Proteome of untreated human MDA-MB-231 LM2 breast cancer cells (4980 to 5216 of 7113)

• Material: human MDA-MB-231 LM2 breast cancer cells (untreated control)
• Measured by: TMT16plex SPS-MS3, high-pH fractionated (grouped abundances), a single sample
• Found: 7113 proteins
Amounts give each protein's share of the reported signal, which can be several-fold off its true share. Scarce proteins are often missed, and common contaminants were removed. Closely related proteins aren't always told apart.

| Symbol | Accession | Protein name | Share (ppm) |
| --- | --- | --- | --- |
| THNSL1 | Q8IYQ7 | Threonine synthase-like 1 | 32 |
| MIF4GD | A0A0S2Z5T5 | MIF4G domain containing isoform 1 | 32 |
| PTRHD1 | Q6GMV3 | Putative peptidyl-tRNA hydrolase PTRHD1 | 32 |
| RNF2 | Q99496 | E3 ubiquitin-protein ligase RING2 | 32 |
| FRA10AC1 | D3DR40 | Chromosome 10 open reading frame 4, isoform CRA_b | 32 |
| PSMB6 | Q6IAT9 | Proteasome subunit beta | 32 |
| PTOV1 | M0QY25 | Prostate tumor-overexpressed gene 1 protein | 32 |
| WDR54 | Q9H977 | WD repeat-containing protein 54 | 32 |
| ERBB2 | P04626 | Receptor tyrosine-protein kinase erbB-2 | 32 |
| DROSHA | A0A024RE13 | Ribonuclease III, nuclear, isoform CRA_a | 32 |
| MAPT | A0A0G2JMX7 | Microtubule-associated protein | 32 |
| R3HDM1 | Q15032 | R3H domain-containing protein 1 | 32 |
| ZFAND3 | H0Y398 | AN1-type zinc finger protein 3 | 32 |
| DDX31 | Q9H8H2 | ATP-dependent DNA helicase DDX31 | 32 |
| LAMA3 | A0A0A0MSA0 | Laminin subunit alpha-3 | 32 |
| DYNC2I2 | Q96EX3 | Cytoplasmic dynein 2 intermediate chain 2 | 32 |
| ZHX2 | Q9Y6X8 | Zinc fingers and homeoboxes protein 2 | 32 |
| TRADD | Q15628 | Tumor necrosis factor receptor type 1-associated DEATH domain protein | 32 |
| HSPA1L | B4DI54 | cDNA FLJ56386, highly similar to Heat shock 70 kDa protein 1L | 32 |
| MFN2 | O95140 | Mitofusin-2 | 32 |
| RALB | A0A024RAG3 | V-ral simian leukemia viral oncogene homolog B (Ras related GTP binding protein), isoform CRA_a | 32 |
| CTF1 | Q16619 | Cardiotrophin-1 | 32 |
| ISCU | F5H5N2 | Iron-sulfur cluster assembly enzyme ISCU, mitochondrial | 32 |
| SNRNP27 | A8K513 | HCG1994066, isoform CRA_a | 32 |
| TMPPE | Q6ZT21 | Transmembrane protein with metallophosphoesterase domain | 32 |
| IAH1 | A0A140VJL6 | Testicular tissue protein Li 92 | 32 |
| PMS2 | P54278 | Mismatch repair endonuclease PMS2 | 32 |
| TMCO6 | Q96DC7 | Transmembrane and coiled-coil domain-containing protein 6 | 32 |
| TBC1D8 | O95759 | TBC1 domain family member 8 | 32 |
| SLC12A6 | Q9UHW9 | Solute carrier family 12 member 6 | 32 |
| OSTC | Q9NRP0 | Oligosaccharyltransferase complex subunit OSTC | 32 |
| GUF1 | Q8N442 | Translation factor GUF1, mitochondrial | 32 |
| RARS2 | Q5T160 | Probable arginine--tRNA ligase, mitochondrial | 32 |
| DUS1L | Q6P1R4 | tRNA-dihydrouridine(16/17) synthase [NAD(P)(+)]-like | 32 |
| MRPL30 | Q8TCC3 | Large ribosomal subunit protein uL30m | 32 |
| ERCC6 | Q03468 | DNA excision repair protein ERCC-6 | 32 |
| TRUB2 | O95900 | Pseudouridylate synthase TRUB2, mitochondrial | 31 |
| CYC1 | Q8TBT6 | Uncharacterized protein | 31 |
| CCDC77 | Q9BR77 | Coiled-coil domain-containing protein 77 | 31 |
| LDB1 | Q86U70 | LIM domain-binding protein 1 | 31 |
| NSMCE4A | Q9NXX6 | Non-structural maintenance of chromosomes element 4 homolog A | 31 |
| SYPL1 | Q16563 | Synaptophysin-like protein 1 | 31 |
| ABCC10 | Q5T3U5 | ATP-binding cassette sub-family C member 10 | 31 |
| CDCA8 | Q53HL2 | Borealin | 31 |
| AHDC1 | Q5TGY3 | Transcription factor Gibbin | 31 |
| COA3 | K7EPV0 | Cytochrome c oxidase assembly factor 3 homolog, mitochondrial | 31 |
| ANXA8 | B4DQE1 | Annexin | 31 |
| PTMA | H7C2N1 | Prothymosin alpha | 31 |
| ACVR1 | Q04771 | Activin receptor type-1 | 31 |
| TIMM9 | A0A024R648 | Translocase of inner mitochondrial membrane 9 homolog (Yeast), isoform CRA_a | 31 |
| RAB24 | Q969Q5 | Ras-related protein Rab-24 | 31 |
| NAA30 | Q147X3 | N-alpha-acetyltransferase 30 | 31 |
| POM121 | Q96HA1 | Nuclear envelope pore membrane protein POM 121 | 31 |
| SIAE | Q9HAT2 | Sialate O-acetylesterase | 31 |
| EMP3 | P54852 | Epithelial membrane protein 3 | 31 |
| H3C15 | Q71DI3 | Histone H3.2 | 31 |
| MXRA7 | P84157 | Matrix-remodeling-associated protein 7 | 31 |
| CNOT7 | B3KM57 | cDNA FLJ10347 fis, clone NT2RM2001035, highly similar to CCR4-NOT transcription complex subunit 7 | 31 |
| F13A1 | B2R6V9 | cDNA, FLJ93141, highly similar to Homo sapiens coagulation factor XIII, A1 polypeptide (F13A1), mRNA | 31 |
| BRF1 | Q92994 | Transcription factor IIIB 90 kDa subunit | 31 |
| CCM2 | Q9BSQ5 | Cerebral cavernous malformations 2 protein | 31 |
| ADGRF5 | Q8IZF2 | Adhesion G protein-coupled receptor F5 | 31 |
| RETREG2 | Q8NC44 | Reticulophagy regulator 2 | 31 |
| POP4 | O95707 | Ribonuclease P protein subunit p29 | 31 |
| PEX1 | A0A0C4DG33 | Peroxisome biogenesis factor 1, isoform CRA_c | 31 |
| FBXO3 | E9PJM3 | F-box only protein 3 | 31 |
| EEF2K | O00418 | Eukaryotic elongation factor 2 kinase | 31 |
| SCAPER | Q9BY12 | S phase cyclin A-associated protein in the endoplasmic reticulum | 31 |
| PXMP4 | Q6FIF5 | Peroxisomal membrane protein 4 | 31 |
| PAFAH1B2 | V9HW44 | Epididymis secretory protein Li 303 | 31 |
| CBX8 | Q9HC52 | Chromobox protein homolog 8 | 31 |
| SP2 | Q02086 | Transcription factor Sp2 | 31 |
| SKA1 | Q96BD8 | SKA complex subunit 1 | 31 |
| TAB2 | B4DIR9 | cDNA FLJ57993, highly similar to Mitogen-activated protein kinase kinase kinase7-interacting protein 2 | 31 |
| Q2VIL8 | Q2VIL8 | RcCTAGE5 | 31 |
| C2orf49 | Q9BVC5 | Ashwin | 31 |
| PPHLN1 | Q8NEY8 | Periphilin-1 | 31 |
| TENT2 | Q6PIY7 | Poly(A) RNA polymerase GLD2 | 31 |
| SMARCA2 | P51531 | SWI/SNF-related matrix-associated actin-dependent regulator of chromatin subfamily A member 2 | 31 |
| MAPDA | Q6DHV7 | N6-Methyl-AMP deaminase | 31 |
| TRAF1 | Q13077 | TNF receptor-associated factor 1 | 31 |
| MRFAP1 | Q9Y605 | MORF4 family-associated protein 1 | 31 |
| RDH14 | Q9HBH5 | Retinol dehydrogenase 14 | 31 |
| LPXN | O60711 | Leupaxin | 31 |
| NUSAP1 | Q9BXS6 | Nucleolar and spindle-associated protein 1 | 31 |
| EXOSC4 | Q9NPD3 | Exosome complex component RRP41 | 31 |
| AP4E1 | Q9UPM8 | AP-4 complex subunit epsilon-1 | 31 |
| SPATS2 | A0A024R101 | Spermatogenesis associated, serine-rich 2, isoform CRA_a | 31 |
| ASXL1 | Q8IXJ9 | Polycomb group protein ASXL1 | 31 |
| CENPM | B1AHQ6 | Centromere protein M | 31 |
| LRR1 | Q6AWA7 | Uncharacterized protein DKFZp686J1525 | 31 |
| TM7SF3 | H0YFW7 | Transmembrane 7 superfamily member 3 | 31 |
| EAF1 | Q96JC9 | ELL-associated factor 1 | 31 |
| MAP1LC3B | H6UMI0 | MAP1LC3B-a | 31 |
| RAB28 | P51157 | Ras-related protein Rab-28 | 31 |
| STX3 | A0A0J9YW33 | Syntaxin-3 | 31 |
| DPP8 | Q6V1X1 | Dipeptidyl peptidase 8 | 31 |
| TPP1 | B4E0C7 | cDNA FLJ58558, highly similar to Tripeptidyl-peptidase 1 | 31 |
| DHX34 | Q14147 | Probable ATP-dependent RNA helicase DHX34 | 31 |
| POC1A | B2RDV4 |  | 31 |
| MFAP3 | P55082 | Microfibril-associated glycoprotein 3 | 31 |
| JUNB | Q5U079 | Jun B proto-oncogene | 31 |
| GPAT3 | Q53EU6 | Glycerol-3-phosphate acyltransferase 3 | 31 |
| CISD1 | A0A024QZN7 | Chromosome 10 open reading frame 70, isoform CRA_b | 30 |
| AK6 | Q9Y3D8 | Adenylate kinase isoenzyme 6 | 30 |
| SENP8 | A8K8D3 | cDNA FLJ77372, highly similar to Homo sapiens SUMO/sentrin specific peptidase family member 8 (SENP8), mRNA | 30 |
| FBXO11 | Q86XK2 | F-box only protein 11 | 30 |
| SYTL4 | A8K973 | cDNA FLJ77998, highly similar to Homo sapiens synaptotagmin-like 4 (granuphilin-a), mRNA | 30 |
| TUBGCP6 | B2RWN4 | TUBGCP6 protein | 30 |
| REEP6 | Q96HR9 | Receptor expression-enhancing protein 6 | 30 |
| ZDHHC5 | Q9C0B5 | Palmitoyltransferase ZDHHC5 | 30 |
| PRSS23 | B3KQQ9 | cDNA PSEC0048 fis, clone NT2RP2000028, highly similar to Serine protease 23 | 30 |
| SIK3 | H0Y4E8 | Serine/threonine-protein kinase SIK3 | 30 |
| PLEKHH3 | X6R3U4 | Pleckstrin homology domain-containing family H member 3 | 30 |
| OGFRL1 | Q5TC84 | Opioid growth factor receptor-like protein 1 | 30 |
| RALGAPA2 | Q2PPJ7 | Ral GTPase-activating protein subunit alpha-2 | 30 |
| PPFIA4 | B1APN9 | Liprin-alpha-4 | 30 |
| WDR45 | A0A024QYX1 | WD repeat domain 45, isoform CRA_a | 30 |
| PUDP | Q08623 | Pseudouridine-5'-phosphatase | 30 |
| DPY19L1 | A0A1B0GW05 | Probable C-mannosyltransferase DPY19L1 | 30 |
| CDK16 | B7Z8T0 | cDNA FLJ56198, highly similar to Serine/threonine-protein kinase PCTAIRE-1 | 30 |
| EXOSC5 | M0R050 | Exosome complex component RRP46 | 30 |
| HACD2 | Q6Y1H2 | Very-long-chain (3R)-3-hydroxyacyl-CoA dehydratase 2 | 30 |
| SMG5 | Q9UPR3 | Nonsense-mediated mRNA decay factor SMG5 | 30 |
| ITGB2 | B4E0R1 | Integrin beta | 30 |
| SNAPIN | O95295 | SNARE-associated protein Snapin | 30 |
| NRGN | Q92686 | Neurogranin | 30 |
| XYLB | O75191 | Xylulose kinase | 30 |
| CHTOP | X6R700 | Chromatin target of PRMT1 protein | 30 |
| MINK1 | Q8N4C8 | Misshapen-like kinase 1 | 30 |
| PTEN | A0A1V0DNR7 | PTENbeta | 30 |
| TYW3 | Q6IPR3 | tRNA wybutosine-synthesizing protein 3 homolog | 30 |
| IFIH1 | Q9BYX4 | Interferon-induced helicase C domain-containing protein 1 | 30 |
| RNF130 | E5RI87 | E3 ubiquitin-protein ligase RNF130 | 30 |
| RSPRY1 | Q96DX4 | RING finger and SPRY domain-containing protein 1 | 30 |
| SLC39A14 | Q15043 | Metal cation symporter ZIP14 | 30 |
| RAD54L2 | Q9Y4B4 | Helicase ARIP4 | 30 |
| NDFIP1 | Q9BT67 | NEDD4 family-interacting protein 1 | 30 |
| ARID4A | A0A024R6A2 | AT rich interactive domain 4A (RBP1-like), isoform CRA_a | 30 |
| ABRAXAS1 | Q6UWZ7 | BRCA1-A complex subunit Abraxas 1 | 30 |
| USP40 | Q9NVE5 | Ubiquitin carboxyl-terminal hydrolase 40 | 30 |
| CDC42EP4 | Q9H3Q1 | Cdc42 effector protein 4 | 30 |
| FIG4 | A8K6K6 |  | 30 |
| PDLIM2 | Q96JY6 | PDZ and LIM domain protein 2 | 30 |
| NSMCE1 | B2RDU2 | cDNA, FLJ96768, Homo sapiens non-SMC (structural maintenance of chromosomes)element 1 protein (NSE1), mRNA | 30 |
| TTC39C | Q8N584 | Tetratricopeptide repeat protein 39C | 30 |
| HYCC1 | Q9BYI3 | Hyccin | 30 |
| BAD | A0A024R562 | BCL2-antagonist of cell death, isoform CRA_c | 30 |
| ARL14EP | Q8N8R7 | ARL14 effector protein | 30 |
| MRPS5 | P82675 | Small ribosomal subunit protein uS5m | 29 |
| KIAA2013 | Q8IYS2 | Uncharacterized protein KIAA2013 | 29 |
| REEP3 | Q6NUK4 | Receptor expression-enhancing protein 3 | 29 |
| SNX21 | Q5JZH3 | Sorting nexin-21 | 29 |
| LRRC1 | A8K883 | cDNA FLJ77590, highly similar to Homo sapiens leucine rich repeat containing 1, mRNA | 29 |
| ATP6AP2 | A0A1B0GTB0 | Renin receptor | 29 |
| SNIP1 | B1AK66 | Smad nuclear interacting protein 1 | 29 |
| EXOSC6 | Q5RKV6 | Exosome complex component MTR3 | 29 |
| MTF2 | Q9Y483 | Metal-response element-binding transcription factor 2 | 29 |
| ARHGEF3 | Q9NR81 | Rho guanine nucleotide exchange factor 3 | 29 |
| TRUB1 | Q8WWH5 | Pseudouridylate synthase TRUB1 | 29 |
| GALNT4 | Q8N4A0 | Polypeptide N-acetylgalactosaminyltransferase 4 | 29 |
| MAP3K11 | B2RDI6 | Mitogen-activated protein kinase kinase kinase | 29 |
| GEMIN6 | Q8WXD5 | Gem-associated protein 6 | 29 |
| HMMR | O75330 | Hyaluronan mediated motility receptor | 29 |
| GYG1 | Q8N5Y3 | GYG1 protein | 29 |
| SMG7 | E9PD50 | Protein SMG7 | 29 |
| PRR11 | D2SNZ4 | Proline rich 11, isoform CRA_a | 29 |
| WIPI1 | Q5MNZ9 | WD repeat domain phosphoinositide-interacting protein 1 | 29 |
| NTAN1 | Q96AB6 | Protein N-terminal asparagine amidohydrolase | 29 |
| POLR3D | P05423 | DNA-directed RNA polymerase III subunit RPC4 | 29 |
| NAPRT | Q6XQN6 | Nicotinate phosphoribosyltransferase | 29 |
| C10orf47 | D3DRR9 | Chromosome 10 open reading frame 47, isoform CRA_b | 29 |
| TAPT1 | Q6NXT6 | Transmembrane anterior posterior transformation protein 1 homolog | 29 |
| TARBP2 | A8K3X2 | RISC-loading complex subunit TARBP2 | 29 |
| FMN1 | Q68DA7 | Formin-1 | 29 |
| PHYH | O14832 | Phytanoyl-CoA dioxygenase, peroxisomal | 29 |
| MSL3 | A0A3B3IT59 | Male-specific lethal 3 homolog | 29 |
| MRPL49 | Q13405 | Large ribosomal subunit protein mL49 | 29 |
| CIR1 | Q86X95 | Corepressor interacting with RBPJ 1 | 29 |
| PAM | P19021 | Peptidyl-glycine alpha-amidating monooxygenase | 29 |
| PTGES | A0A024R8D5 | HCG30600, isoform CRA_a | 29 |
| ADGRL2 | O95490 | Adhesion G protein-coupled receptor L2 | 29 |
| LONP2 | Q86WA8 | Lon protease homolog 2, peroxisomal | 29 |
| RAD54B | Q9Y620 | DNA repair and recombination protein RAD54B | 29 |
| UBE2G2 | P60604 | Ubiquitin-conjugating enzyme E2 G2 | 29 |
| UNG | P13051 | Uracil-DNA glycosylase | 29 |
| CDKN3 | F8WD24 | Cyclin-dependent kinase inhibitor 3 | 29 |
| MAP3K6 | O95382 | Mitogen-activated protein kinase kinase kinase 6 | 29 |
| SKP2 | A0A0A0MTL5 | S-phase kinase-associated protein 2 | 29 |
| STX10 | O60499 | Syntaxin-10 | 29 |
| CUL9 | Q8IWT3 | Cullin-9 | 29 |
| MTIF2 | P46199 | Translation initiation factor IF-2, mitochondrial | 29 |
| VPS37C | B4DYD9 | cDNA FLJ61465, highly similar to Homo sapiens vacuolar protein sorting 37C (VPS37C), mRNA | 29 |
| PEF1 | A0A384MQX5 | Epididymis secretory sperm binding protein | 29 |
| TOMM7 | Q9P0U1 | Mitochondrial import receptor subunit TOM7 homolog | 29 |
| LTBR | P36941 | Tumor necrosis factor receptor superfamily member 3 | 29 |
| CABLES1 | A0A024RC20 | Cdk5 and Abl enzyme substrate 1, isoform CRA_a | 29 |
| AP5S1 | Q9NUS5 | AP-5 complex subunit sigma-1 | 29 |
| HSDL1 | Q3SXM5 | Inactive hydroxysteroid dehydrogenase-like protein 1 | 29 |
| IFNGR1 | B2R6Q9 | cDNA, FLJ93067, highly similar to Homo sapiens interferon gamma receptor 1 (IFNGR1), mRNA | 29 |
| MED7 | O43513 | Mediator of RNA polymerase II transcription subunit 7 | 28 |
| DGKZ | Q6ZT25 | Diacylglycerol kinase | 28 |
| PDE10A | A0A3B3ISJ6 | cAMP and cAMP-inhibited cGMP 3',5'-cyclic phosphodiesterase 10A | 28 |
| GPN1 | Q9HCN4 | GPN-loop GTPase 1 | 28 |
| EPPK1 | P58107 | Epiplakin | 28 |
| PIP5K1C | O60331 | Phosphatidylinositol 4-phosphate 5-kinase type-1 gamma | 28 |
| FRMD8 | A8K6L3 | cDNA FLJ76883, highly similar to Homo sapiens FKSG44 gene (FKSG44), mRNA | 28 |
| MED22 | Q5T8T7 | Mediator complex subunit 22 | 28 |
| SYNJ2BP-COX16 | A0A087WYV9 | SYNJ2BP-COX16 readthrough | 28 |
| PLEK2 | Q9NYT0 | Pleckstrin-2 | 28 |
| BRD1 | A0A024R4V5 | Bromodomain containing 1, isoform CRA_a | 28 |
| PKMYT1 | Q99640 | Membrane-associated tyrosine- and threonine-specific cdc2-inhibitory kinase | 28 |
| SATB2 | B3KPQ9 | DNA-binding protein SATB | 28 |
| CEP120 | Q8N960 | Centrosomal protein of 120 kDa | 28 |
| NDUFA8 | P51970 | NADH dehydrogenase [ubiquinone] 1 alpha subcomplex subunit 8 | 28 |
| PHF12 | Q96QT6 | PHD finger protein 12 | 28 |
| SPAST | Q9UBP0 | Spastin | 28 |
| TSR2 | A0A024R9U9 | Uncharacterized protein | 28 |
| RHOA | A0A024R324 | Epididymis secretory sperm binding protein | 28 |
| NAGLU | Q14769 | Alpha-N-acetylglucosaminidase | 28 |
| CHCHD2 | Q9Y6H1 | Coiled-coil-helix-coiled-coil-helix domain-containing protein 2 | 28 |
| KDM4A | O75164 | Lysine-specific demethylase 4A | 28 |
| NDUFA13 | Q9P0J0 | NADH dehydrogenase [ubiquinone] 1 alpha subcomplex subunit 13 | 28 |
| PRR12 | Q9ULL5 | Proline-rich protein 12 | 28 |
| EPDR1 | Q96J80 | Mammalian ependymin related protein 1 | 28 |
| FAM21C | A8K5W5 | cDNA FLJ77522 | 28 |
| SPOUT1 | Q5T280 | 28S rRNA (uridine-N(3))-methyltransferase | 28 |
| CPSF3L | A0A087WYI0 | Integrator complex subunit 11 | 28 |
| C1D | Q13901 | Nuclear nucleic acid-binding protein C1D | 28 |
| USB1 | Q9BQ65 | U6 snRNA phosphodiesterase 1 | 28 |
| MTG2 | Q9H4K7 | Mitochondrial ribosome-associated GTPase 2 | 28 |
| MRPL14 | Q6P1L8 | Large ribosomal subunit protein uL14m | 28 |
| FBXL20 | J3KTA1 | F-box and leucine-rich repeat protein 20, isoform CRA_a | 28 |
| PDCL | Q13371 | Phosducin-like protein | 28 |
| MAN2C1 | Q9NTJ4 | Alpha-mannosidase 2C1 | 28 |
| ADAM15 | B7Z390 | cDNA FLJ53336, highly similar to ADAM 15 | 28 |
| KLHL7 | Q8IWW9 | Kelch/BTB protein | 28 |